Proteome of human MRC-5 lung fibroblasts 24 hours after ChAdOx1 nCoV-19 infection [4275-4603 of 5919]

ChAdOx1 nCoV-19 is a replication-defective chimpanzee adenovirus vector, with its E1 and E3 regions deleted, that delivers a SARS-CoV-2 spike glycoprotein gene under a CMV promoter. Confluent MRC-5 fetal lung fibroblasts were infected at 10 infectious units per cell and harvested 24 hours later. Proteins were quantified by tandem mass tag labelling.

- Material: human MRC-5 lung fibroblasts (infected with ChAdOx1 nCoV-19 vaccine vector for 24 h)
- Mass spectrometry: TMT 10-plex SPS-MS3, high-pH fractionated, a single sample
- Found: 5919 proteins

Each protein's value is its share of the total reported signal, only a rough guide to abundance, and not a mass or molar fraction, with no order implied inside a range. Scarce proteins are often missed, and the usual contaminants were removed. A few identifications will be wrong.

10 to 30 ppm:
- ABCC3, ATP-binding cassette sub-family C member 3
- ACAD10, Acyl-CoA dehydrogenase family member 10
- ACTA1, Actin, alpha skeletal muscle
- AEBP1, Adipocyte enhancer-binding protein 1
- ALDH3B1, Aldehyde dehydrogenase family 3 member B1
- ALG13, UDP-N-acetylglucosamine transferase subunit ALG13
- ANKRD52, Serine/threonine-protein phosphatase 6 regulatory ankyrin repeat subunit C
- AP5B1, AP-5 complex subunit beta-1
- ARHGAP24, Rho GTPase-activating protein 24
- ARHGAP29, Rho GTPase-activating protein 29
- ARHGAP31, Rho GTPase-activating protein 31
- ARSK, Arylsulfatase K
- ATG101, Autophagy-related protein 101
- ATN1, Atrophin-1
- ATP6V1G1, V-type proton ATPase subunit G 1
- B3GALT6, Beta-1,3-galactosyltransferase 6
- B3GAT3, Galactosylgalactosylxylosylprotein 3-beta-glucuronosyltransferase 3
- B4GALT7, Beta-1,4-galactosyltransferase 7
- BBS2, BBSome complex member BBS2
- BLOC1S2, Biogenesis of lysosome-related organelles complex 1 subunit 2
- BMPER, BMP-binding endothelial regulator protein
- BNC2, Zinc finger protein basonuclin-2
- BOD1L2, Biorientation of chromosomes in cell division protein 1-like 2
- BRCC3, Lys-63-specific deubiquitinase BRCC36
- C11orf98, Uncharacterized protein C11orf98
- C18orf32, UPF0729 protein C18orf32
- C1orf50, Uncharacterized protein C1orf50
- C6orf120, UPF0669 protein C6orf120
- CASP8, Caspase-8
- CCDC186, Coiled-coil domain-containing protein 186
- CCDC91, Coiled-coil domain-containing protein 91
- CCNT1, Cyclin-T1
- CCNY, Cyclin-Y
- CD4, T-cell surface glycoprotein CD4
- CDC37L1, Hsp90 co-chaperone Cdc37-like 1
- CDCP1, CUB domain-containing protein 1
- CDK5RAP2, CDK5 regulatory subunit-associated protein 2
- CDK6, Cyclin-dependent kinase 6
- CDKN2A, Cyclin-dependent kinase inhibitor 2A
- CEPT1, Choline/ethanolaminephosphotransferase 1
- CHM, Rab proteins geranylgeranyltransferase component A 1
- CHMP6, Charged multivesicular body protein 6
- CISD1, CDGSH iron-sulfur domain-containing protein 1
- CISD3, CDGSH iron-sulfur domain-containing protein 3, mitochondrial
- CLIP3, CAP-Gly domain-containing linker protein 3
- CMC1, COX assembly mitochondrial protein homolog
- CNOT4, CCR4-NOT transcription complex subunit 4
- CNST, Consortin
- COL16A1, Collagen alpha-1(XVI) chain
- COL7A1, Collagen alpha-1(VII) chain
- COX15, Heme A synthase COX15
- CPEB2, Cytoplasmic polyadenylation element-binding protein 2
- CPED1, Cadherin-like and PC-esterase domain-containing protein 1
- CPNE7, Copine-7
- CRLF3, Cytokine receptor-like factor 3
- CYP2U1, Cytochrome P450 2U1
- DCAKD, Dephospho-CoA kinase domain-containing protein
- DCLK2, Serine/threonine-protein kinase DCLK2
- DCTPP1, dCTP pyrophosphatase 1
- DCUN1D3, DCN1-like protein 3
- DDX28, Probable ATP-dependent RNA helicase DDX28
- DERL1, Derlin-1
- DHODH, Dihydroorotate dehydrogenase (quinone), mitochondrial
- DHPS, Deoxyhypusine synthase
- DMD, Dystrophin
- DNAH9, Dynein axonemal heavy chain 9
- DPAGT1, UDP-N-acetylglucosamine--dolichyl-phosphate N-acetylglucosaminephosphotransferase
- DSE, Dermatan-sulfate epimerase
- ECD, Protein ecdysoneless homolog
- ECSIT, Evolutionarily conserved signaling intermediate in Toll pathway, mitochondrial
- EHMT1, Histone-lysine N-methyltransferase EHMT1
- ENTPD5, Nucleoside diphosphate phosphatase ENTPD5
- ERBB2, Receptor tyrosine-protein kinase erbB-2
- EXOSC5, Exosome complex component RRP46
- FAM210B, Protein FAM210B, mitochondrial
- FBXO3, F-box only protein 3
- FERRY3, Ferry endosomal RAB5 effector complex subunit 3
- FICD, Protein adenylyltransferase FICD
- FKRP, Ribitol 5-phosphate transferase FKRP
- FNTB, Protein farnesyltransferase subunit beta
- FZD2, Frizzled-2
- GALC, Galactocerebrosidase
- GALT, Galactose-1-phosphate uridylyltransferase
- GATAD2A, Transcriptional repressor p66-alpha
- GCAT, 2-amino-3-ketobutyrate coenzyme A ligase, mitochondrial
- GCFC2, Intron Large complex component GCFC2
- GCSH, Glycine cleavage system H protein, mitochondrial
- GGA3, ADP-ribosylation factor-binding protein GGA3
- GIGYF1, GRB10-interacting GYF protein 1
- GLT8D2, Glycosyltransferase 8 domain-containing protein 2
- GMIP, GEM-interacting protein
- GNB4, Guanine nucleotide-binding protein subunit beta-4
- GORAB, RAB6-interacting golgin
- GPR89A, Golgi pH regulator A
- GPRIN1, G protein-regulated inducer of neurite outgrowth 1
- GRWD1, Glutamate-rich WD repeat-containing protein 1
- GTF2B, Transcription initiation factor IIB
- GUSB, Beta-glucuronidase
- H2BC14, Histone H2B type 1-M
- HACL1, 2-hydroxyacyl-CoA lyase 1
- HDAC5, Histone deacetylase 5
- HLA-E, HLA class I histocompatibility antigen, alpha chain E
- HMCN1, Hemicentin-1
- HPS6, BLOC-2 complex member HPS6
- IDH3G, Isocitrate dehydrogenase [NAD] subunit gamma, mitochondrial
- IDUA, Alpha-L-iduronidase
- IFITM3, Interferon-induced transmembrane protein 3
- IFT25, Intraflagellar transport protein 25 homolog
- IGF2, Insulin-like growth factor 2
- INHBA, Inhibin beta A chain
- INTS11, Integrator complex subunit 11
- IRF2BP2, Interferon regulatory factor 2-binding protein 2
- JMY, Junction-mediating and -regulatory protein
- KBTBD4, Kelch repeat and BTB domain-containing protein 4
- KCMF1, E3 ubiquitin-protein ligase KCMF1
- KCNAB2, Voltage-gated potassium channel subunit beta-2
- KEAP1, Kelch-like ECH-associated protein 1
- KHDRBS3, KH domain-containing, RNA-binding, signal transduction-associated protein 3
- KIAA0930, Uncharacterized protein KIAA0930
- KLHDC4, Kelch domain-containing protein 4
- KRT8, Keratin, type II cytoskeletal 8
- LDHAL6A, L-lactate dehydrogenase A-like 6A
- LIMCH1, LIM and calponin homology domains-containing protein 1
- LMBRD2, G-protein coupled receptor-associated protein LMBRD2
- LPCAT4, Lysophospholipid acyltransferase LPCAT4
- LYSMD2, LysM and putative peptidoglycan-binding domain-containing protein 2
- MAGI2, Membrane-associated guanylate kinase, WW and PDZ domain-containing protein 2
- MANBAL, Protein MANBAL
- MAP3K11, Mitogen-activated protein kinase kinase kinase 11
- MAP4K3, Mitogen-activated protein kinase kinase kinase kinase 3
- MAPK12, Mitogen-activated protein kinase 12
- MBD3, Methyl-CpG-binding domain protein 3
- MCCC1, Methylcrotonoyl-CoA carboxylase subunit alpha, mitochondrial
- MCEE, Methylmalonyl-CoA epimerase, mitochondrial
- MCUR1, Mitochondrial calcium uniporter regulator 1
- MDC1, Mediator of DNA damage checkpoint protein 1
- MECR, Enoyl-[acyl-carrier-protein] reductase, mitochondrial
- MED16, Mediator of RNA polymerase II transcription subunit 16
- MEIS1, Homeobox protein Meis1
- METTL1, tRNA (guanine-N(7)-)-methyltransferase
- MGARP, Protein MGARP
- MGAT4B, Alpha-1,3-mannosyl-glycoprotein 4-beta-N-acetylglucosaminyltransferase B
- MIB1, E3 ubiquitin-protein ligase MIB1
- MIB2, E3 ubiquitin-protein ligase MIB2
- MINDY2, Ubiquitin carboxyl-terminal hydrolase MINDY-2
- MKNK1, MAP kinase-interacting serine/threonine-protein kinase 1
- MLST8, Target of rapamycin complex subunit LST8
- MMP1, Interstitial collagenase
- MNAT1, CDK-activating kinase assembly factor MAT1
- MPHOSPH8, M-phase phosphoprotein 8
- MRPL32, Large ribosomal subunit protein bL32m
- MRPL43, Large ribosomal subunit protein mL43
- MRPL48, Large ribosomal subunit protein mL48
- MRPL52, Large ribosomal subunit protein mL52
- MRPS16, Small ribosomal subunit protein bS16m
- MRPS18B, Small ribosomal subunit protein mS40
- MRPS2, Small ribosomal subunit protein uS2m
- MRPS21, Small ribosomal subunit protein bS21m
- MTA3, Metastasis-associated protein MTA3
- MTIF2, Translation initiation factor IF-2, mitochondrial
- MTPAP, Poly(A) RNA polymerase, mitochondrial
- MYL9, Myosin regulatory light polypeptide 9
- NAA38, N-alpha-acetyltransferase 38, NatC auxiliary subunit
- NAA40, N-alpha-acetyltransferase 40
- NAB2, NGFI-A-binding protein 2
- NAGPA, N-acetylglucosamine-1-phosphodiester alpha-N-acetylglucosaminidase
- NANP, N-acylneuraminate-9-phosphatase
- NARS2, Asparaginyl-tRNA synthetase
- NBN, Nibrin
- NCBP3, Nuclear cap-binding protein subunit 3
- NDUFB9, NADH dehydrogenase [ubiquinone] 1 beta subcomplex subunit 9
- NFYC, Nuclear transcription factor Y subunit gamma
- NLE1, Notchless protein homolog 1
- NOB1, RNA-binding protein NOB1
- NOCT, Nocturnin
- NOM1, Nucleolar MIF4G domain-containing protein 1
- NPR1, Atrial natriuretic peptide receptor 1
- NTAN1, Protein N-terminal asparagine amidohydrolase
- NUDT1, Oxidized purine nucleoside triphosphate hydrolase
- NUDT19, Acyl-coenzyme A diphosphatase NUDT19
- NUF2, Kinetochore protein Nuf2
- NUP43, Nucleoporin Nup43
- PAAT, ATPase PAAT
- PAFAH2, Platelet-activating factor acetylhydrolase 2, cytoplasmic
- PANK2, Pantothenate kinase 2, mitochondrial
- PAXBP1, PAX3- and PAX7-binding protein 1
- PDE6D, Retinal rod rhodopsin-sensitive cGMP 3',5'-cyclic phosphodiesterase subunit delta
- PDZD11, PDZ domain-containing protein 11
- PEX1, Peroxisomal ATPase PEX1
- PGBD1, PiggyBac transposable element-derived protein 1
- PHLDA2, Pleckstrin homology-like domain family A member 2
- PHYH, Phytanoyl-CoA dioxygenase, peroxisomal
- PHYHD1, Phytanoyl-CoA dioxygenase domain-containing protein 1
- PIGG, GPI ethanolamine phosphate transferase 2, catalytic subunit
- PIP4K2A, Phosphatidylinositol 5-phosphate 4-kinase type-2 alpha
- PIP4P1, Type 1 phosphatidylinositol 4,5-bisphosphate 4-phosphatase
- PKLR, Pyruvate kinase PKLR
- PLD2, Phospholipase D2
- PNISR, Arginine/serine-rich protein PNISR
- POLR2D, DNA-directed RNA polymerase II subunit RPB4
- POLR2H, DNA-directed RNA polymerases I, II, and III subunit RPABC3
- POLR3A, DNA-directed RNA polymerase III subunit RPC1
- POP4, Ribonuclease P protein subunit p29
- PPP1R37, Protein phosphatase 1 regulatory subunit 37
- PPP2CA, Serine/threonine-protein phosphatase 2A catalytic subunit alpha isoform
- PPP3CC, Serine/threonine-protein phosphatase 2B catalytic subunit gamma isoform
- PRKAG2, 5'-AMP-activated protein kinase subunit gamma-2
- PRMT9, Protein arginine N-methyltransferase 9
- PROCR, Endothelial protein C receptor
- PRSS23, Serine protease 23
- PTRH1, Peptidyl-tRNA hydrolase
- PUM2, Pumilio homolog 2
- RAB11A, Ras-related protein Rab-11A
- RAB2B, Ras-related protein Rab-2B
- RAB3D, Ras-related protein Rab-3D
- RABAC1, Prenylated Rab acceptor protein 1
- RABL2B, Rab-like protein 2B
- RAI1, Retinoic acid-induced protein 1
- RASAL2, Ras GTPase-activating protein nGAP
- RASL11A, Ras-like protein family member 11A
- RASSF8, Ras association domain-containing protein 8
- RBMS1, RNA-binding motif, single-stranded-interacting protein 1
- RCN3, Reticulocalbin-3
- RETREG2, Reticulophagy regulator 2
- RFK, Riboflavin kinase
- RHBDD3, Rhomboid domain-containing protein 3
- RICTOR, Rapamycin-insensitive companion of mTOR
- RNF41, E3 ubiquitin-protein ligase NRDP1
- RPL26L1, Ribosomal protein uL24-like
- RPRD1A, Regulation of nuclear pre-mRNA domain-containing protein 1A
- RPS6KA4, Ribosomal protein S6 kinase alpha-4
- RPS6KB1, Ribosomal protein S6 kinase beta-1
- RPS6KB2, Ribosomal protein S6 kinase beta-2
- RSPRY1, RING finger and SPRY domain-containing protein 1
- RWDD2B, RWD domain-containing protein 2B
- SAV1, Protein salvador homolog 1
- SBNO1, Protein strawberry notch homolog 1
- SC5D, Lathosterol oxidase
- SCAF1, Splicing factor, arginine/serine-rich 19
- SCUBE3, Signal peptide, CUB and EGF-like domain-containing protein 3
- SELENOF, Selenoprotein F
- SEPTIN6, Septin-6
- SERINC1, Serine incorporator 1
- SESN2, Sestrin-2
- SGSM3, Small G protein signaling modulator 3
- SH2D5, SH2 domain-containing protein 5
- SHARPIN, Sharpin
- SHCBP1, SHC SH2 domain-binding protein 1
- SIPA1L3, Signal-induced proliferation-associated 1-like protein 3
- SIRT1, NAD-dependent protein deacetylase sirtuin-1
- SLC25A29, Mitochondrial basic amino acids transporter
- SLC25A46, Mitochondrial outer membrane protein SLC25A46
- SLC30A6, Zinc transporter 6
- SLC35D1, Nucleotide sugar transporter SLC35D1
- SLC35F6, Solute carrier family 35 member F6
- SLC38A5, Sodium-coupled neutral amino acid transporter 5
- SLC39A6, Zinc transporter ZIP6
- SLC4A2, Anion exchange protein 2
- SLC66A2, Solute carrier family 66 member 2
- SMARCAL1, SWI/SNF-related matrix-associated actin-dependent regulator of chromatin subfamily A-like protein 1
- SMARCD3, SWI/SNF-related matrix-associated actin-dependent regulator of chromatin subfamily D member 3
- SMYD2, N-lysine methyltransferase SMYD2
- SNUPN, Snurportin-1
- SPC24, Kinetochore protein Spc24
- SPG11, Spatacsin
- SPTBN2, Spectrin beta chain, non-erythrocytic 2
- SPTY2D1, Protein SPT2 homolog
- SS18, Protein SSXT
- STOML1, Stomatin-like protein 1
- STX8, Syntaxin-8
- SUZ12, Polycomb protein SUZ12
- SYTL2, Synaptotagmin-like protein 2
- SZT2, KICSTOR complex protein SZT2
- TAF7, Transcription initiation factor TFIID subunit 7
- TANGO2, Transport and Golgi organization protein 2 homolog
- TAOK2, Serine/threonine-protein kinase TAO2
- TARBP2, RISC-loading complex subunit TARBP2
- TBX3, T-box transcription factor TBX3
- TFB1M, Dimethyladenosine transferase 1, mitochondrial
- THEM6, Protein THEM6
- TIMM10B, Mitochondrial import inner membrane translocase subunit Tim10 B
- TK1, Thymidine kinase, cytosolic
- TLK2, Serine/threonine-protein kinase tousled-like 2
- TMEM119, Transmembrane protein 119
- TMEM120B, Transmembrane protein 120B
- TMEM132A, Transmembrane protein 132A
- TMEM184B, Transmembrane protein 184B
- TMEM19, Transmembrane protein 19
- TMEM209, Transmembrane protein 209
- TMEM237, Transmembrane protein 237
- TMEM41A, Transmembrane protein 41A
- TP53RK, EKC/KEOPS complex subunit TP53RK
- TPCN1, Two pore channel protein 1
- TRA2A, Transformer-2 protein homolog alpha
- TRAPPC10, Trafficking protein particle complex subunit 10
- TRIM44, Tripartite motif-containing protein 44
- TRPC4AP, Short transient receptor potential channel 4-associated protein
- TSPAN14, Tetraspanin-14
- TTPAL, Alpha-tocopherol transfer protein-like
- TTYH3, Protein tweety homolog 3
- TUBAL3, Tubulin alpha chain-like 3
- TUBGCP3, Gamma-tubulin complex component 3
- TXLNG, Gamma-taxilin
- TXN2, Thioredoxin, mitochondrial
- TYW1, S-adenosyl-L-methionine-dependent tRNA 4-demethylwyosine synthase TYW1
- UBE2E1, Ubiquitin-conjugating enzyme E2 E1
- UBR7, Putative E3 ubiquitin-protein ligase UBR7
- UNK, RING finger protein unkempt homolog
- UXT, Protein UXT
- VAMP3, Vesicle-associated membrane protein 3
- VAMP4, Vesicle-associated membrane protein 4
- VEZF1, Vascular endothelial zinc finger 1
- VEZT, Vezatin
- VIRMA, Protein virilizer homolog
- VPS37B, Vacuolar protein sorting-associated protein 37B
- VRK1, Serine/threonine-protein kinase VRK1
- WASF3, Actin-binding protein WASF3
- WDR54, WD repeat-containing protein 54
- WDR55, WD repeat-containing protein 55
- WDR70, WD repeat-containing protein 70
- WWC3, Protein WWC3
- ZC3HC1, Zinc finger C3HC-type protein 1
- ZDHHC17, Palmitoyltransferase ZDHHC17
- ZFP36L2, mRNA decay activator protein ZFP36L2
- ZKSCAN1, Zinc finger protein with KRAB and SCAN domains 1
- ZMYM4, Zinc finger MYM-type protein 4
- ZNF417, Zinc finger protein 417
- ZNF512B, Zinc finger protein 512B
- ZNF516, Zinc finger protein 516